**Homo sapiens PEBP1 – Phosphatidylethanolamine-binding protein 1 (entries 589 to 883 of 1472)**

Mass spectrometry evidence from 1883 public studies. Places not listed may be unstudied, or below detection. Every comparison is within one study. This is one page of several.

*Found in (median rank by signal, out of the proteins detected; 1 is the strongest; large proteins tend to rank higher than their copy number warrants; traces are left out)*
  T cells: #290 of 3700 (7 studies, 31 to 360)
  PL-21 cells: #360 of 5700 (1 study)
  cervical squamous cell carcinoma cells: #380 of 6300 (1 study)
  podocytes: #250 of 2700 (2 studies, 240 to 250)
  JSQ-3 cells: #280 of 3300 (1 study)
  SUIT-2 cells: #230 of 2300 (2 studies, 220 to 240)
  BEAS-2B cells: #240 of 2500 (3 studies, 220 to 1000)
  naive pluripotent stem cells: #320 of 4300 (1 study)
  mitral valve: #260 of 3000 (1 study)
  CD8+ CAR-T cells: #390 of 6400 (1 study)
  H1975 cells: #270 of 3000 (1 study)
  dermal microvascular endothelial cells: #400 of 6700 (2 studies, 130 to 680)
  THP-1 cells (Homo sapiens with Mycobacterium marinum): #270 of 3100 (1 study)
  NCI-H1975 cells: #360 of 5500 (2 studies, 190 to 540)
  HK-2 cells (Homo sapiens with Severe acute respiratory syndrome coronavirus 2): #320 of 4300 (1 study)
  activated CD4+ T cells: #290 of 3400 (1 study)
  MUTZ-3 cells: #320 of 4200 (1 study)
  lung airway cells: #190 of 1500 (1 study)
  ovarian carcinoma: #330 of 4400 (1 study)
  MDA-MB-436 cells: #200 of 1600 (1 study)
  AML cells: #380 of 5800 (4 studies, 170 to 560)
  cerebrospinal fluid: #140 of 720 (33 studies, middle half 120 to 160)
  embryonic stem cells: #430 of 7100 (6 studies, 25 to 740)
  skin epidermis: #78 of 240 (1 study)
  lung alveoli: #210 of 1700 (1 study)
  H226 cells: #290 of 3100 (1 study)
  DKFZ-BT40 cells: #380 of 5600 (1 study)
  MCF7 and T47D cells: #440 of 7400 (1 study)
  AMO-1 cells: #320 of 3900 (2 studies, 230 to 420)
  bone marrow mesenchymal stem cells: #320 of 4000 (3 studies, 300 to 1400)
  T-ALL cells: #240 of 2100 (1 study)
  abdominal aorta: #130 of 600 (1 study)
  urine: #150 of 810 (16 studies, middle half 130 to 200)
  buccal epithelial cells: #110 of 440 (1 study)
  trophectoderm stem cells: #290 of 3000 (1 study)
  aortic endothelial cells: #410 of 6100 (2 studies, 400 to 420)
  SKM-1 cells: #410 of 6000 (1 study)
  THP-1 macrophages: #300 of 3200 (11 studies, middle half 240 to 400)
  bone marrow mesenchymal stromal cells: #370 of 4800 (2 studies, 250 to 480)
  P12-ICHIKAWA cells: #300 of 3300 (1 study)
  Huh7 cells (Homo sapiens with SARS coronavirus): #420 of 6500 (1 study)
  peripheral blood AML blasts: #400 of 5500 (1 study)
  vertebral bone marrow: #150 of 760 (1 study)
  MM.1S cells: #410 of 5900 (7 studies, 140 to 920)
  small intestine epithelium: #160 of 890 (1 study)
  intermediate monocytes: #340 of 4100 (1 study)
  ARPE-19 cells: #430 of 6600 (2 studies, 150 to 720)
  92-1 cells: #290 of 2900 (1 study)
  HMEC-1 cells: #310 of 3300 (1 study)
  SD-1 cells: #410 of 5700 (1 study)
  293T cells (Homo sapiens with Severe acute respiratory syndrome coronavirus 2): #470 of 7600 (1 study)
  pelvis bone marrow: #400 of 5500 (1 study)
  SCaBER cells: #400 of 5400 (1 study)
  HCA2 fibroblasts: #240 of 2000 (1 study)
  transplanted colon organoids: #370 of 4700 (1 study)
  CD4+ CAR-T cells: #390 of 5100 (1 study)
  OE33 cells: #370 of 4600 (2 studies, 180 to 560)
  mammary epithelial and breast cancer cell lines: #360 of 4300 (1 study)
  carotid artery: #190 of 1200 (2 studies, 89 to 290)
  BT12 cells: #270 of 2400 (1 study)
  skeletal muscle myotubes: #320 of 3400 (2 studies, 63 to 580)
  3D intestinal model (Homo sapiens with Entamoeba histolytica): #190 of 1200 (1 study)
  RT-112 cells: #280 of 2600 (2 studies, 30 to 530)
  HEL92.1.7 cells: #420 of 5800 (1 study)
  U2OS cells: #390 of 5000 (19 studies, middle half 290 to 690)
  NCI-H23 cells: #410 of 5400 (2 studies, 210 to 600)
  Hs 766T cells: #270 of 2400 (2 studies, 240 to 300)
  peripheral blood leukemia cells: #420 of 5600 (3 studies, 290 to 460)
  KKU-100 cells: #63 of 130 (1 study)
  metastatic pancreatic ductal adenocarcinoma tumor: #470 of 7000 (1 study)
  RPE1 cells: #300 of 3000 (6 studies, 160 to 450)
  breast milk: #120 of 460 (1 study)
  Ramos cells: #380 of 4500 (5 studies, 280 to 460)
  monocytes: #300 of 2900 (4 studies, 120 to 440)
  esophageal epithelium: #280 of 2500 (1 study)
  lymph: #91 of 250 (1 study)
  outer annulus fibrosus: #220 of 1500 (1 study)
  fibroblasts (Homo sapiens with human cytomegalovirus): #470 of 6600 (1 study)
  NBL-S cells: #360 of 3900 (1 study)
  H4 cells: #410 of 5100 (1 study)
  cortex-derived Silk-Ovarioids: #140 of 580 (1 study)
  THP-1 cells (Homo sapiens with Semliki Forest virus): #410 of 4900 (1 study)
  H1792 cells: #310 of 2900 (1 study)
  nasopharyngeal swab (Homo sapiens with Severe acute respiratory syndrome coronavirus 2): #59 of 100 (1 study)
  platelets: #330 of 3100 (7 studies, 260 to 470)
  Calu-3 cells (Homo sapiens with Severe acute respiratory syndrome coronavirus 2): #510 of 7400 (4 studies, 250 to 1100)
  prostate cancer cells: #400 of 4500 (4 studies, 170 to 2500)
  NCI-H660 cells: #570 of 9500 (1 study)
  A549 cells (Homo sapiens with Influenza B virus): #430 of 5300 (1 study)
  pericytes (Homo sapiens with Severe acute respiratory syndrome coronavirus 2): #480 of 6500 (1 study)
  HBEC3-KT cells: #400 of 4600 (1 study)
  pancreatic tumor stroma: #260 of 1900 (1 study)
  saliva: #140 of 540 (15 studies, middle half 100 to 160)
  medulla-derived Silk-Ovarioids: #140 of 580 (1 study)
  bronchial epithelial cells: #370 of 3700 (3 studies, 190 to 370)
  HT-1080 cells: #430 of 5000 (5 studies, 240 to 910)
  coronary artery endothelial cells: #380 of 3900 (4 studies, 190 to 600)
  cardiac microtissue: #350 of 3300 (1 study)
  sonicate fluid: #270 of 1900 (2 studies, 93 to 440)
  DKFZ-BT66 cells: #470 of 5700 (1 study)
  induced hepatocytes: #470 of 5900 (1 study)
  HaCaT cells: #300 of 2300 (10 studies, middle half 240 to 500)
  Burkitt lymphoma tumor: #430 of 4900 (1 study)
  aortic smooth muscle cells: #450 of 5300 (1 study)
  HFE cells: #260 of 1700 (1 study)
  decidua: #270 of 1900 (1 study)
  pericytes (Homo sapiens with Human immunodeficiency virus 1 with Severe acute respiratory syndrome coronavirus 2): #500 of 6500 (1 study)
  hCMEC/D3 cells: #460 of 5500 (2 studies, 380 to 540)
  Caco-2 cells (Homo sapiens with Severe acute respiratory syndrome coronavirus 2): #450 of 5100 (4 studies, 210 to 780)
  cancer-associated fibroblasts: #510 of 6700 (2 studies, 450 to 580)
  esophagus: #330 of 2800 (6 studies, 180 to 440)
  iPSC-derived cardiac cells: #520 of 6800 (1 study)
  sperm: #320 of 2600 (9 studies, middle half 160 to 510)
  adipocytes: #390 of 3700 (2 studies, 210 to 560)
  tumor: #500 of 6200 (1 study)
  451Lu cells: #400 of 4000 (1 study)
  oocytes: #280 of 1900 (1 study)
  HPAC cells: #300 of 2200 (2 studies, 270 to 320)
  H4 neuroglioma cells: #380 of 3500 (1 study)
  3D intestinal model: #210 of 1100 (1 study)
  placenta: #260 of 1600 (3 studies, 130 to 310)
  HPDE cells: #320 of 2500 (1 study)
  ABC-1 cells: #370 of 3300 (1 study)
  MEG-01 cells: #550 of 7300 (2 studies, 200 to 910)
  sural nerve: #200 of 920 (1 study)
  gingival crevicular fluid: #190 of 880 (1 study)
  HEK293T cells (Homo sapiens with Severe acute respiratory syndrome coronavirus 2): #470 of 5200 (1 study)
  Patu-T cells: #340 of 2800 (1 study)
  LNCaP-abl cells: #280 of 1900 (1 study)
  NCH82 cells: #340 of 2600 (1 study)
  EGI-1 cells: #500 of 5800 (1 study)
  bronchoalveolar lavage fluid (Homo sapiens with Severe acute respiratory syndrome coronavirus 2): #180 of 720 (1 study)
  WM239A cells: #570 of 7200 (1 study)
  prostate tumor xenograft: #260 of 1500 (1 study)
  H1688 cells: #320 of 2200 (1 study)
  HPNE cells: #480 of 4900 (1 study)
  PC-3 and PC-3M cells: #350 of 2600 (1 study)
  astrocytes (Homo sapiens with Severe acute respiratory syndrome coronavirus 2): #510 of 5600 (1 study)
  monocyte-derived dendritic cells: #310 of 2100 (1 study)
  TEX cells: #560 of 6800 (1 study)
  small airway: #350 of 2600 (1 study)
  gastric tumor stroma: #270 of 1500 (1 study)
  oral squamous cell carcinoma: #470 of 4600 (1 study)
  AGS cells: #500 of 5300 (3 studies, 230 to 640)
  blood neutrophils: #410 of 3500 (10 studies, middle half 290 to 640)
  gingival crevicular fluid (Homo sapiens with microbial community): #350 of 2500 (1 study)
  gastric tumor tissue immune cells: #280 of 1600 (1 study)
  NP/inner annulus fibrosus: #220 of 990 (1 study)
  luminal progenitor cells: #540 of 5800 (1 study)
  adipose-derived stem cells: #390 of 3100 (1 study)
  OCI cells: #380 of 2900 (1 study)
  MKN45 cells: #350 of 2400 (1 study)
  ERα-CALUX cells: #490 of 4700 (1 study)
  SeAx cells: #420 of 3500 (1 study)
  HFFF-TERT fibroblasts (Homo sapiens with human cytomegalovirus): #540 of 5800 (1 study)
  inner annulus fibrosus: #220 of 970 (1 study)
  HPAF-II cells: #440 of 3800 (2 studies, 440 to 460)
  monocyte-derived macrophages: #450 of 3900 (10 studies, middle half 230 to 520)
  cultured adipocytes: #560 of 6000 (1 study)
  liver sinusoidal endothelial cells: #600 of 6800 (1 study)
  HMC3 cells: #650 of 8100 (2 studies, 480 to 830)
  monocytes (Homo sapiens with Zika virus): #390 of 2800 (1 study)
  thrombus: #310 of 1800 (2 studies, 210 to 410)
  stem cell-derived cerebral organoids: #560 of 5600 (1 study)
  MelJuSo cells: #530 of 5000 (2 studies, 420 to 640)
  MRC-5 cells (Homo sapiens with Simian adenovirus Y25 with Severe acute respiratory syndrome coronavirus 2): #580 of 5900 (1 study)
  dermis: #360 of 2300 (3 studies, 170 to 650)
  C-33 A cells: #280 of 1400 (1 study)
  NIH:OVCAR-3 cells: #530 of 4900 (1 study)
  epidermis: #340 of 2100 (4 studies, 150 to 600)
  sputum: #240 of 960 (5 studies, 140 to 1300)
  neutrophils: #420 of 3100 (4 studies, 300 to 500)
  BT-20 cells: #590 of 6000 (2 studies, 160 to 1000)
  C-28/I2 cells: #470 of 3800 (1 study)
  RERF-LC-KJ cells: #440 of 3300 (1 study)
  MOLT-4 cells: #590 of 5600 (2 studies, 420 to 750)
  HCC38 cells: #240 of 960 (1 study)
  blood platelets: #340 of 1900 (2 studies, 270 to 410)
  HFFF2 cells: #650 of 6700 (1 study)
  vitreous humor: #190 of 600 (4 studies, 160 to 310)
  drain fluid: #310 of 1500 (1 study)
  midbrain organoids: #530 of 4400 (2 studies, 80 to 980)
  bladder cancer cell lines: #560 of 4900 (1 study)
  CFPAC-1 cells: #380 of 2200 (2 studies, 360 to 400)
  NUGC-4 cells: #390 of 2300 (1 study)
  HCCLM3 cells: #620 of 5800 (1 study)
  skull: #530 of 4200 (2 studies, 240 to 810)
  KM12 cells: #600 of 5500 (2 studies, 300 to 910)
  kidney tubular epithelial cells: #790 of 9200 (1 study)
  follicular fluid: #260 of 980 (1 study)
  MRC-5 cells: #490 of 3500 (3 studies, 280 to 510)
  SUIT-2.028 cells: #340 of 1700 (1 study)
  placenta barrier model: #690 of 7000 (1 study)
  pancreatic tumor epithelium: #460 of 3200 (1 study)
  aqueous humor: #220 of 740 (6 studies, 170 to 270)
  astrocytes (Homo sapiens with Human immunodeficiency virus 1 with Severe acute respiratory syndrome coronavirus 2): #620 of 5600 (1 study)
  WM-266-4 cells: #420 of 2500 (1 study)
  Hep3B2.1-7 cells: #680 of 6600 (1 study)
  HFE145 cells: #410 of 2400 (1 study)
  GSC456 glioblastoma stem cells: #710 of 7000 (1 study)
  OE19 cells: #490 of 3200 (1 study)
  ovarian clear cell carcinoma cells: #670 of 6100 (1 study)
  RD cells (Homo sapiens with Enterovirus A71): #440 of 2600 (1 study)
  Huh7 cells (Homo sapiens with MERS coronavirus): #720 of 6900 (1 study)
  pancreatic ductal adenocarcinoma cells: #330 of 1400 (1 study)
  NCI-H838 cells: #490 of 3100 (1 study)
  epithelial cells: #460 of 2900 (1 study)
  surgical drain fluid: #360 of 1700 (1 study)
  jejunal enteroids: #710 of 6700 (1 study)
  HaCaT cells (Homo sapiens with Human alphaherpesvirus 1): #660 of 5800 (1 study)
  saliva (microbial community with Homo sapiens): #290 of 1100 (1 study)
  blood serum: #320 of 1300 (1 study)
  SNU-475 cells: #280 of 1000 (1 study)
  A673 cells: #680 of 5900 (2 studies, 260 to 1100)
  OMM2.3 cells: #510 of 3300 (1 study)
  JHOC-5 cells: #740 of 6900 (2 studies, 320 to 1200)
  NCI-H1650 cells: #520 of 3300 (1 study)
  SNU-C5 cells (Homo sapiens with Escherichia coli): #850 of 9100 (1 study)
  NCM460 cells: #330 of 1300 (1 study)
  epithelium overlying fibroblastic foci: #450 of 2500 (1 study)
  internal thoracic artery endothelial cells: #500 of 3000 (1 study)
  amniotic fluid cells: #380 of 1800 (3 studies, 300 to 640)
  alveoli: #340 of 1400 (1 study)
  OVCAR-3 cells: #780 of 7300 (3 studies, 600 to 3900)
  brain parenchyma: #220 of 570 (1 study)
  MFM223 and MDA-MB-231 cells: #760 of 6900 (1 study)
  low-density neutrophils: #520 of 3200 (1 study)
  Capan-2 cells: #450 of 2400 (3 studies, 430 to 490)
  white blood cells: #420 of 2100 (2 studies, 240 to 610)
  NALM-6 cells: #840 of 8100 (1 study)
  A-498 cells: #680 of 5300 (2 studies, 420 to 940)
  Calu-3 cells: #810 of 7400 (2 studies, 240 to 1400)
  nucleus pulposus: #270 of 830 (1 study)
  OKF6/TERT1 cells: #600 of 4100 (1 study)
  UM-UC-3 cells: #610 of 4100 (2 studies, 530 to 680)
  intestinal organoids: #330 of 1200 (2 studies, 290 to 360)
  SNU-C5 cells: #850 of 8000 (1 study)
  Caki-1 cells: #450 of 2200 (3 studies, 200 to 770)
  vertebra bone marrow: #710 of 5400 (1 study)
  HFF-1 cells (Homo sapiens with Human betaherpesvirus 5): #690 of 5100 (1 study)
  lymphoblastoid cells: #580 of 3600 (2 studies, 380 to 780)
  tumor-associated macrophages: #660 of 4700 (2 studies, 500 to 820)
  SEM cells: #880 of 8100 (1 study)
  valve interstitial cells: #850 of 7600 (1 study)
  pericytes: #790 of 6500 (1 study)
  A549 cells (Homo sapiens with Simian adenovirus Y25 with Severe acute respiratory syndrome coronavirus 2): #780 of 6400 (1 study)
  patient-derived tumoroids: #800 of 6600 (1 study)
  MCF7-TR cells: #350 of 1300 (1 study)
  mural thrombus: #420 of 1700 (1 study)
  bone marrow stromal stem cells: #610 of 3700 (1 study)
  cerebral arteries: #210 of 430 (1 study)
  osteosarcoma cells: #860 of 7100 (1 study)
  CuFi-5 cells: #630 of 3700 (1 study)
  786-O cells: #460 of 1900 (2 studies, 240 to 680)
  intracranial artery: #220 of 420 (1 study)
  T2 cells: #730 of 4700 (1 study)
  WM989-A6-G3 cells: #180 of 280 (1 study)
  HFFF2 cells (Homo sapiens with Human betaherpesvirus 5): #890 of 6800 (1 study)
  pleura: #800 of 5500 (1 study)
  KBM-7 cells: #940 of 7500 (1 study)
  JJN-3 cells: #1000 of 8400 (1 study)
  LN-18 cells: #520 of 2300 (1 study)
  acute myeloid leukemia cells: #720 of 4300 (1 study)
  RC-K8 cells: #980 of 7800 (1 study)
  umbilical artery: #250 of 500 (1 study)
  cultured breast cell line: #930 of 6900 (1 study)
  iPSC-derived skeletal muscle cells: #390 of 1200 (1 study)
  HSC-6 cells: #650 of 3200 (1 study)
  MSTO-211H spheroids: #220 of 360 (1 study)
  cancer cell lines: #950 of 6900 (2 studies, 460 to 1400)
  macrophages: #690 of 3600 (2 studies, 290 to 1100)
  HK-2 cells: #780 of 4600 (2 studies, 700 to 860)
  intestine: #560 of 2400 (2 studies, 40 to 1100)
  brain capillary: #230 of 390 (1 study)
  HFFF-TERT fibroblasts: #980 of 6900 (2 studies, 860 to 1100)
  DAOY cells: #910 of 5900 (2 studies, 690 to 1100)
  wound fluid: #330 of 750 (1 study)
  SW480 and SW620 cells: #720 of 3700 (1 study)
  NCI-H1568 cells: #1000 of 7200 (1 study)
  BJ fibroblasts: #600 of 2500 (1 study)
  peritoneum: #220 of 320 (1 study)
  leukocytes: #360 of 880 (1 study)
  MDA-MB-231-LM2 cells: #910 of 5600 (1 study)
  OCI-Ly1 cells: #1100 of 7900 (1 study)
  chorionic villi: #420 of 1100 (2 studies, 370 to 460)
  HFFF-TERT fibroblasts (Homo sapiens with Vaccinia virus): #1000 of 6900 (2 studies, 920 to 1100)
  hepatic stellate cells: #990 of 6400 (1 study)
  skin dermal-epidermal junction: #380 of 920 (1 study)
  maternal-fetal contact region: #440 of 1200 (1 study)
  fibroblasts: #960 of 5700 (6 studies, 210 to 1900)
  D283 Med cells: #1300 of 9600 (1 study)
  endothelial cells: #840 of 4300 (1 study)
  SF188 cells: #680 of 2800 (1 study)
  KYSE-270 cells: #1200 of 8300 (1 study)
  placental villi: #740 of 3200 (1 study)